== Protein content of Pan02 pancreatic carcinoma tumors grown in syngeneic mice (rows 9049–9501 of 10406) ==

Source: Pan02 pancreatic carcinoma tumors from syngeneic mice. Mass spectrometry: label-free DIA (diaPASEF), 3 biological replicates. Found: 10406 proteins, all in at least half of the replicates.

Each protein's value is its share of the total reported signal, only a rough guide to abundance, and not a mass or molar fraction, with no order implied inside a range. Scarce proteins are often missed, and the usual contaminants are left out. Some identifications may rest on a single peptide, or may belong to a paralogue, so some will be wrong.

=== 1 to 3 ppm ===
- A2m Alpha-2-macroglobulin-P
- Abhd17c Alpha/beta hydrolase domain-containing protein 17C
- Abtb2 Ankyrin repeat and BTB/POZ domain-containing protein 2
- Abtb3 Ankyrin repeat- and BTB/POZ domain-containing protein 3
- Acap1 Arf-GAP with coiled-coil, ANK repeat and PH domain-containing protein 1
- Adam19 Disintegrin and metalloproteinase domain-containing protein 19
- Adamts1 A disintegrin and metalloproteinase with thrombospondin motifs 1
- Adcy4 Adenylate cyclase type 4
- Adgrg3 Adhesion G protein-coupled receptor G3
- Adprm Manganese-dependent ADP-ribose/CDP-alcohol diphosphatase
- Akap7 A-kinase anchor protein 7 isoform alpha
- Aldh3b3 Aldehyde dehydrogenase family 3 member B3
- Alkbh2 DNA oxidative demethylase ALKBH2
- Alkbh8 tRNA (carboxymethyluridine(34)-5-O)-methyltransferase ALKBH8
- Amd2/Amd1 S-adenosylmethionine decarboxylase proenzyme 2
- Amn1 Protein AMN1 homolog
- Angpt1 Angiopoietin-1
- Angptl4 Angiopoietin-related protein 4
- Ank2 Ankyrin-2
- Apex2 DNA-(apurinic or apyrimidinic site) endonuclease 2
- Apobec2 C->U-editing enzyme APOBEC-2
- Aqp4 Aquaporin-4
- Arhgap31 Rho GTPase-activating protein 31
- Armcx1 Armadillo repeat-containing X-linked protein 1
- Asap3 Arf-GAP with SH3 domain, ANK repeat and PH domain-containing protein 3
- Asb13 Ankyrin repeat and SOCS box protein 13
- Asb7 Ankyrin repeat and SOCS box protein 7
- Asnsd1 Asparagine synthetase domain-containing protein 1
- Atad5 ATPase family AAA domain-containing protein 5
- Atg14 Beclin 1-associated autophagy-related key regulator
- Atg4d Cysteine protease ATG4D
- Atp1b2 Sodium/potassium-transporting ATPase subunit beta-2
- Atp23 Mitochondrial inner membrane protease ATP23 homolog
- Atp9a Probable phospholipid-transporting ATPase IIA
- Axin1 Axin-1
- B4galt6 Beta-1,4-galactosyltransferase 6
- Bcdin3d RNA 5'-monophosphate methyltransferase
- Bcl6 B-cell lymphoma 6 protein homolog
- Bcl9 B-cell CLL/lymphoma 9 protein
- Bdkrb2 B2 bradykinin receptor
- Bmp4 Bone morphogenetic protein 4
- Bmper BMP-binding endothelial regulator protein
- Brms1 Breast cancer metastasis-suppressor 1 homolog
- Brwd3 Bromodomain and WD repeat-containing protein 3
- Cacng6 Voltage-dependent calcium channel gamma-6 subunit
- Cadm3 Cell adhesion molecule 3
- Card10 Caspase recruitment domain-containing protein 10
- Card11 Caspase recruitment domain-containing protein 11
- Catsperg2 Cation channel sperm-associated auxiliary subunit gamma 2
- Cbx4 E3 SUMO-protein ligase CBX4
- Cby1 Protein chibby homolog 1
- Ccbe1 Collagen and calcium-binding EGF domain-containing protein 1
- Ccndbp1 Cyclin-D1-binding protein 1
- Ccser2 Serine-rich coiled-coil domain-containing protein 2
- Cct6b T-complex protein 1 subunit zeta-2
- Cd2 T-cell surface antigen CD2
- Cd300lg CMRF35-like molecule 9
- Cd80 T-lymphocyte activation antigen CD80
- Cdc42ep2 Cdc42 effector protein 2
- Cdin1 CDAN1-interacting nuclease 1
- Cenpo Centromere protein O
- Cep135 Centrosomal protein of 135 kDa
- Chchd7 Coiled-coil-helix-coiled-coil-helix domain-containing protein 7
- Chl1 Neural cell adhesion molecule L1-like protein
- Ckap2l Cytoskeleton-associated protein 2-like
- Cmtr2 Cap-specific mRNA (nucleoside-2'-O-)-methyltransferase 2
- Cntnap1 Contactin-associated protein 1
- Cntnap2 Contactin-associated protein-like 2
- Coa6 Cytochrome c oxidase assembly factor 6 homolog
- Col6a6 Collagen alpha-6(VI) chain
- Coprs Coordinator of PRMT5 and differentiation stimulator
- Coq10b Coenzyme Q-binding protein COQ10 homolog B, mitochondrial
- Cox18 Cytochrome c oxidase assembly protein COX18, mitochondrial
- Cpne7 Copine-7
- Cpt1c Palmitoyl thioesterase CPT1C
- Crppa D-ribitol-5-phosphate cytidylyltransferase
- Crtc2 CREB-regulated transcription coactivator 2
- Csf2rb Cytokine receptor common subunit beta
- Cst7 Cystatin-F
- Cstpp1 Centriolar satellite-associated tubulin polyglutamylase complex regulator 1
- Cul9 Cullin-9
- Custos Protein CUSTOS
- Cxcl16 C-X-C motif chemokine 16
- Cyp2u1 Cytochrome P450 2U1
- Cytip Cytohesin-interacting protein
- Daam2 Disheveled-associated activator of morphogenesis 2
- Dapp1 Dual adapter for phosphotyrosine and 3-phosphotyrosine and 3-phosphoinositide
- Dcp1b mRNA-decapping enzyme 1B
- Dennd11 DENN domain-containing protein 11
- Depdc7 DEP domain-containing protein 7
- Dffb DNA fragmentation factor subunit beta
- Dhrs7c Dehydrogenase/reductase SDR family member 7C
- Dna2 DNA replication ATP-dependent helicase/nuclease DNA2
- Dnaaf2 Protein kintoun
- Dnaaf9 Dynein axonemal assembly factor 9
- Dnajc18 DnaJ homolog subfamily C member 18
- Dpep2 Dipeptidase 2
- Dsc2 Desmocollin-2
- Dync2h1 Cytoplasmic dynein 2 heavy chain 1
- Dynll2 Dynein light chain 2, cytoplasmic
- E2f3 Transcription factor E2F3
- Ebf3 Transcription factor COE3
- Edrf1 Erythroid differentiation-related factor 1
- Efna5 Ephrin-A5
- Egr1 Early growth response protein 1
- Eif4ebp1 Eukaryotic translation initiation factor 4E-binding protein 1
- Elf1 ETS-related transcription factor Elf-1
- Elk4 ETS domain-containing protein Elk-4
- Elmo3 Engulfment and cell motility protein 3
- Emcn Endomucin
- Epcam Epithelial cell adhesion molecule
- Epn3 Epsin-3
- Erbb3 Receptor tyrosine-protein kinase erbB-3
- Esrra Steroid hormone receptor ERR1
- Eurl Protein EURL homolog
- Eva1c Protein eva-1 homolog C
- Exoc3l4 Exocyst complex component 3-like protein 4
- F2r Proteinase-activated receptor 1
- F7 Coagulation factor VII
- Fam117b Protein FAM117B
- Fam135a Protein FAM135A
- Fam193b Protein FAM193B
- Fam221a Protein FAM221A
- Fancb Fanconi anemia group B protein homolog
- Fancg Fanconi anemia group G protein homolog
- Fastkd1 FAST kinase domain-containing protein 1, mitochondrial
- Fastkd3 FAST kinase domain-containing protein 3, mitochondrial
- Fbxo9 F-box only protein 9
- Fbxw5 F-box/WD repeat-containing protein 5
- Fgl1 Fibrinogen-like protein 1
- Fhip2b FHF complex subunit HOOK-interacting protein 2B
- Fhit Bis(5'-adenosyl)-triphosphatase
- Fignl1 Fidgetin-like protein 1
- Flt4 Vascular endothelial growth factor receptor 3
- Fmo2 Dimethylaniline monooxygenase [N-oxide-forming] 2
- Fosl1 Fos-related antigen 1
- Foxf1 Forkhead box protein F1
- Foxo3 Forkhead box protein O3
- Fpgt Fucose-1-phosphate guanylyltransferase
- Fst Follistatin
- Fzd4 Frizzled-4
- G6pd2 Glucose-6-phosphate 1-dehydrogenase 2
- Gas2 Growth arrest-specific protein 2
- Gask1b Golgi-associated kinase 1B
- Gch1 GTP cyclohydrolase 1
- Gen1 Flap endonuclease GEN homolog 1
- Gigyf1 GRB10-interacting GYF protein 1
- Gjb3 Gap junction beta-3 protein
- Gk5 Glycerol kinase 5
- Glcci1 Glucocorticoid-induced transcript 1 protein
- Gli3 Transcriptional activator GLI3
- Gnat1/Gnat3 Guanine nucleotide-binding protein G(t) subunit alpha-1
- Gnaz Guanine nucleotide-binding protein G(z) subunit alpha
- Gon4l GON-4-like protein
- Gpatch4 G patch domain-containing protein 4
- Gpr176 G-protein coupled receptor 176
- Gpt Alanine aminotransferase 1
- Gstcd Glutathione S-transferase C-terminal domain-containing protein
- Gstm7 Glutathione S-transferase Mu 7
- Gtf3a Transcription factor IIIA
- Gucy1b1 Guanylate cyclase soluble subunit beta-1
- Gzma Granzyme A
- Haspin Serine/threonine-protein kinase haspin
- Heg1 Protein HEG homolog 1
- Hic1 Hypermethylated in cancer 1 protein
- Hif1a Hypoxia-inducible factor 1-alpha
- Hivep2 Transcription factor HIVEP2
- Hjurp Holliday junction recognition protein
- Hmcn2 Hemicentin-2
- Hmgn1 Non-histone chromosomal protein HMG-14
- Hopx Homeodomain-only protein
- Hps4 BLOC-3 complex member HPS4
- Hs6st1 Heparan-sulfate 6-O-sulfotransferase 1
- Htra3 Serine protease HTRA3
- Hycc2 Hyccin 2
- Ica1 Islet cell autoantigen 1
- Ids Iduronate 2-sulfatase
- Ifitm1 Interferon-induced transmembrane protein 1
- Ighmbp2 DNA-binding protein SMUBP-2
- Ighv1-84 Immunoglobulin heavy variable 1-84
- Ikzf5 Zinc finger protein Pegasus
- Il17re Interleukin-17 receptor E
- Il1r1 Interleukin-1 receptor type 1
- Ino80b INO80 complex subunit B
- Ino80d INO80 complex subunit D
- Inpp5e Phosphatidylinositol polyphosphate 5-phosphatase type IV
- Irf6 Interferon regulatory factor 6
- Irgc Interferon-inducible GTPase 5
- Itgae Integrin alpha-E
- Itgbl1 Integrin beta-like protein 1
- Itpripl1 Inositol 1,4,5-trisphosphate receptor-interacting protein-like 1
- Jag1 Protein jagged-1
- Jarid2 Protein Jumonji
- Kcnh5 Voltage-gated delayed rectifier potassium channel KCNH5
- Kcnj8 ATP-sensitive inward rectifier potassium channel 8
- Kctd21 BTB/POZ domain-containing protein KCTD21
- Kctd3 BTB/POZ domain-containing protein KCTD3
- Kctd6 BTB/POZ domain-containing protein KCTD6
- Kdelr1 ER lumen protein-retaining receptor 1
- Kdm4c Lysine-specific demethylase 4C
- Kdm6a Lysine-specific demethylase 6A
- Klhdc3 Kelch domain-containing protein 3
- Klhl1 Kelch-like protein 1
- Klhl12 Kelch-like protein 12
- Klhl15 Kelch-like protein 15
- Klhl2 Kelch-like protein 2
- Klhl36 Kelch-like protein 36
- Klrb1a/Klrb1b Killer cell lectin-like receptor subfamily B member 1A
- Kmo Kynurenine 3-monooxygenase
- Layn Layilin
- Limch1 LIM and calponin homology domains-containing protein 1
- Lin52 Protein lin-52 homolog
- Lins1 Protein Lines homolog 1
- Llph Protein LLP homolog
- Lmbr1 Limb region 1 protein
- Lpl Lipoprotein lipase
- Lrig1 Leucine-rich repeats and immunoglobulin-like domains protein 1
- Lrp5 Low-density lipoprotein receptor-related protein 5
- Lrr1 Leucine-rich repeat protein 1
- Lrrc32 Transforming growth factor beta activator LRRC32
- Lrrc49 Leucine-rich repeat-containing protein 49
- Lrrc75a Leucine-rich repeat-containing protein 75A
- Lrrcc1 Leucine-rich repeat and coiled-coil domain-containing protein 1
- Lynx1 Ly-6/neurotoxin-like protein 1
- Lyrm1 LYR motif-containing protein 1
- Map2k5 Dual specificity mitogen-activated protein kinase kinase 5
- Map3k1 Mitogen-activated protein kinase kinase kinase 1
- Mastl Serine/threonine-protein kinase greatwall
- Matk Megakaryocyte-associated tyrosine-protein kinase
- Mboat1 Membrane-bound glycerophospholipid O-acyltransferase 1
- Mboat2 Membrane-bound glycerophospholipid O-acyltransferase 2
- Mbp Myelin basic protein
- Mcf2l Guanine nucleotide exchange factor DBS
- Med19 Mediator of RNA polymerase II transcription subunit 19
- Megf10 Multiple epidermal growth factor-like domains protein 10
- Metrnl Meteorin-like protein
- Mettl18 Histidine protein methyltransferase 1 homolog
- Mex3c RNA-binding E3 ubiquitin-protein ligase MEX3C
- Mfap4 Microfibril-associated glycoprotein 4
- Mfsd14b Hippocampus abundant transcript-like protein 1
- Mgat3 Beta-1,4-mannosyl-glycoprotein 4-beta-N-acetylglucosaminyltransferase
- Mgmt Methylated-DNA--protein-cysteine methyltransferase
- Mical3 [F-actin]-monooxygenase MICAL3
- Mid1ip1 Mid1-interacting protein 1
- Mllt10 Protein AF-10
- Mmp15 Matrix metalloproteinase-15
- Mocos Molybdenum cofactor sulfurase
- Mpdz Multiple PDZ domain protein
- Mtbp Mdm2-binding protein
- Mtfr2 Mitochondrial fission regulator 2
- Mtmr11 Myotubularin-related protein 11
- Mtrf1 Peptide chain release factor 1, mitochondrial
- Mtss2 Protein MTSS 2
- Mturn Maturin
- Myom3 Myomesin-3
- N4bp3 NEDD4-binding protein 3
- Nav3 Neuron navigator 3
- Nbea Neurobeachin
- Ndor1 NADPH-dependent diflavin oxidoreductase 1
- Ndufaf8 NADH dehydrogenase [ubiquinone] 1 alpha subcomplex assembly factor 8
- Neil3 Endonuclease 8-like 3
- Nek1 Serine/threonine-protein kinase Nek1
- Nek3 Serine/threonine-protein kinase Nek3
- Neurl3 E3 ubiquitin-protein ligase NEURL3
- Nlrp4e NACHT, LRR and PYD domains-containing protein 4E
- Nphp3 Nephrocystin-3
- Npr2 Atrial natriuretic peptide receptor 2
- Nr1h2 Oxysterols receptor LXR-beta
- Nrg1 Pro-neuregulin-1, membrane-bound isoform
- Ntn4 Netrin-4
- Nufip1 FMR1-interacting protein NUFIP1
- Nus1 Dehydrodolichyl diphosphate synthase complex subunit Nus1
- P01665 Ig kappa chain V-III region PC 7043
- P2rx1 P2X purinoceptor 1
- P2rx6 P2X purinoceptor 6
- Pacrgl PACRG-like protein
- Paqr3 Progestin and adipoQ receptor family member 3
- Pced1b PC-esterase domain-containing protein 1B
- Pcgf1 Polycomb group RING finger protein 1
- Pcnp PEST proteolytic signal-containing nuclear protein
- Pcsk5 Proprotein convertase subtilisin/kexin type 5
- Pdgfrl Platelet-derived growth factor receptor-like protein
- Peg10 Retrotransposon-derived protein PEG10
- Phc1 Polyhomeotic-like protein 1
- Phf21a PHD finger protein 21A
- Phlpp1 PH domain leucine-rich repeat-containing protein phosphatase 1
- Phtf1 Protein PHTF1
- Pilra Paired immunoglobulin-like type 2 receptor alpha
- Pinx1 PIN2/TERF1-interacting telomerase inhibitor 1
- Pja2 E3 ubiquitin-protein ligase Praja-2
- Pklr Pyruvate kinase PKLR
- Plcb2 1-phosphatidylinositol 4,5-bisphosphate phosphodiesterase beta-2
- Plcl1 Inactive phospholipase C-like protein 1
- Plekhg2 Pleckstrin homology domain-containing family G member 2
- Plp1 Myelin proteolipid protein
- Pms2 Mismatch repair endonuclease PMS2
- Polr1h DNA-directed RNA polymerase I subunit RPA12
- Pradc1 Protease-associated domain-containing protein 1
- Prf1 Perforin-1
- Prg4 Proteoglycan 4
- Prkce Protein kinase C epsilon type
- Prl7d1 Prolactin-7D1
- Prnd Prion-like protein doppel
- Prr12 Proline-rich protein 12
- Psen2 Presenilin-2
- Pstk L-seryl-tRNA(Sec) kinase
- Ptcd1 Pentatricopeptide repeat-containing protein 1, mitochondrial
- Ptp4a3 Protein tyrosine phosphatase type IVA 3
- Ptpn4 Tyrosine-protein phosphatase non-receptor type 4
- Ptx3 Pentraxin-related protein PTX3
- Pwwp2a PWWP domain-containing protein 2A
- Q149G0 UPF0561 protein C2orf68 homolog
- Q91Z58 Uncharacterized protein C6orf132 homolog
- Q9CR55 UPF0547 protein C16orf87 homolog
- Q9CWU4 UPF0690 protein C1orf52 homolog
- Rab19 Ras-related protein Rab-19
- Ramac RNA guanine-N7 methyltransferase activating subunit
- Rapgef3 Rap guanine nucleotide exchange factor 3
- Rassf7 Ras association domain-containing protein 7
- Rassf8 Ras association domain-containing protein 8
- Rbl2 Retinoblastoma-like protein 2
- Rbm18 Probable RNA-binding protein 18
- Rbm4b RNA-binding protein 4B
- Rbmy/Rbmyf9 RNA-binding motif protein, Y chromosome
- Rcan3 Calcipressin-3
- Rcsd1 CapZ-interacting protein
- Recql4 ATP-dependent DNA helicase Q4
- Recql5 ATP-dependent DNA helicase Q5
- Rftn2 Raftlin-2
- Rilpl2 RILP-like protein 2
- Ripor2 Rho family-interacting cell polarization regulator 2
- Rlim E3 ubiquitin-protein ligase RLIM
- Rnf41 E3 ubiquitin-protein ligase NRDP1
- Rnf8 E3 ubiquitin-protein ligase RNF8
- Rpain RPA-interacting protein
- Rpusd3 Mitochondrial mRNA pseudouridine synthase Rpusd3
- Rtn1 Reticulon-1
- Rusc1 AP-4 complex accessory subunit RUSC1
- Rxylt1 Ribitol-5-phosphate xylosyltransferase 1
- Ryr2 Ryanodine receptor 2
- Ryr3 Ryanodine receptor 3
- S100g Protein S100-G
- S100pbp S100P-binding protein
- Saa1 Serum amyloid A-1 protein
- Scara5 Scavenger receptor class A member 5
- Scoc Short coiled-coil protein
- Sema3e Semaphorin-3E
- Senp5 Sentrin-specific protease 5
- Senp6 Sentrin-specific protease 6
- Setd1b Histone-lysine N-methyltransferase SETD1B
- Setdb2 Histone-lysine N-methyltransferase SETDB2
- Sfi1 Protein SFI1 homolog
- Sfmbt1 Scm-like with four MBT domains protein 1
- Shank3 SH3 and multiple ankyrin repeat domains protein 3
- Shb SH2 domain-containing adapter protein B
- Simc1 SUMO-interacting motif-containing protein 1
- Ska1 SKA complex subunit 1
- Slc25a31 ADP/ATP translocase 4
- Slc25a37 Mitoferrin-1
- Slc35c2 Solute carrier family 35 member C2
- Slc40a1 Ferroportin
- Slc41a2 Solute carrier family 41 member 2
- Slc44a3 Choline transporter-like protein 3
- Slc5a6 Sodium-dependent multivitamin transporter
- Slc66a1 Lysosomal amino acid transporter 1 homolog
- Slc7a4 Cationic amino acid transporter 4
- Slf2 SMC5-SMC6 complex localization factor protein 2
- Smc1b Structural maintenance of chromosomes protein 1B
- Smo Protein smoothened
- Snapc3 snRNA-activating protein complex subunit 3
- Snca Alpha-synuclein
- Snrnp48 U11/U12 small nuclear ribonucleoprotein 48 kDa protein
- Spata2 Spermatogenesis-associated protein 2
- Spop Speckle-type POZ protein
- Spry1 Protein sprouty homolog 1
- Spry4 Protein sprouty homolog 4
- Srek1ip1 Protein SREK1IP1
- St7l Suppressor of tumorigenicity 7 protein-like
- Stard10 START domain-containing protein 10
- Sult1a1 Sulfotransferase 1A1
- Suv39h1 Histone-lysine N-methyltransferase SUV39H1
- Swsap1 ATPase SWSAP1
- Sybu Syntabulin
- Taf1a TATA box-binding protein-associated factor RNA polymerase I subunit A
- Taf3 Transcription initiation factor TFIID subunit 3
- Tbc1d31 TBC1 domain family member 31
- Tbc1d8 TBC1 domain family member 8
- Tbx2 T-box transcription factor TBX2
- Tcf7 Transcription factor 7
- Tctn3 Tectonic-3
- Tenm4 Teneurin-4
- Tgfb2 Transforming growth factor beta-2 proprotein
- Ticam1 TIR domain-containing adapter molecule 1
- Tlcd2 TLC domain-containing protein 2
- Tlr12 Toll-like receptor 12
- Tlr4 Toll-like receptor 4
- Tlr6 Toll-like receptor 6
- Tmbim1 Protein lifeguard 3
- Tmem154 Transmembrane protein 154
- Tmem164 Transmembrane protein 164
- Tmem17 Transmembrane protein 17
- Tmem184c Transmembrane protein 184C
- Tmem223 Transmembrane protein 223
- Tmem39a Transmembrane protein 39A
- Tmod2 Tropomodulin-2
- Tmub2 Transmembrane and ubiquitin-like domain-containing protein 2
- Tnfaip3 Tumor necrosis factor alpha-induced protein 3
- Tnfrsf9 Tumor necrosis factor receptor superfamily member 9
- Tnks2 Poly [ADP-ribose] polymerase tankyrase-2
- Tnrc18 Trinucleotide repeat-containing gene 18 protein
- Trem3 Triggering receptor expressed on myeloid cells 3
- Trim44 Tripartite motif-containing protein 44
- Trim8 E3 ubiquitin-protein ligase TRIM8
- Trpt1 tRNA 2'-phosphotransferase 1
- Ttc3 E3 ubiquitin-protein ligase TTC3
- Tusc1 Tumor suppressor candidate gene 1 protein homolog
- Ube2e2 Ubiquitin-conjugating enzyme E2 E2
- Ufsp1 Ufm1-specific protease 1
- Ulk1 Serine/threonine-protein kinase ULK1
- Unc5c Netrin receptor UNC5C
- Usb1 U6 snRNA phosphodiesterase 1
- Usp13 Ubiquitin carboxyl-terminal hydrolase 13
- Vash1 Tubulinyl-Tyr carboxypeptidase 1
- Wasf1 Actin-binding protein WASF1
- Whamm WASP homolog-associated protein with actin, membranes and microtubules
- Wipf2 WAS/WASL-interacting protein family member 2
- Wnt7b Protein Wnt-7b
- Xirp2 Xin actin-binding repeat-containing protein 2
- Xlr X-linked lymphocyte-regulated protein PM1
- Yaf2 YY1-associated factor 2
- Zbtb7b Zinc finger and BTB domain-containing protein 7B
- Zdhhc18 Palmitoyltransferase ZDHHC18
- Zdhhc2 Palmitoyltransferase ZDHHC2
- Zdhhc8 Palmitoyltransferase ZDHHC8
- Zfand5 AN1-type zinc finger protein 5
- Zfp120 Zinc finger protein 120
- Zfp30 Zinc finger protein 30
- Zfp64 Zinc finger protein 64
- Zfpm1 Zinc finger protein ZFPM1
- Znf12 Zinc finger protein 12
- Znf182 Zinc finger protein 182
- Znf219 Zinc finger protein 219
- Znf250 Zinc finger protein 250
- Znf496 Zinc finger protein 496
- Znf532 Zinc finger protein 532
- Znf569 Zinc finger protein 569
- Znf574 Zinc finger protein 574
- Znf583 Zinc finger protein 583
- Znf667 Zinc finger protein 667
- Znhit1 Zinc finger HIT domain-containing protein 1
- Znrf1 E3 ubiquitin-protein ligase ZNRF1
- Zscan21 Zinc finger and SCAN domain-containing protein 21
- Zscan26 Zinc finger and SCAN domain-containing protein 26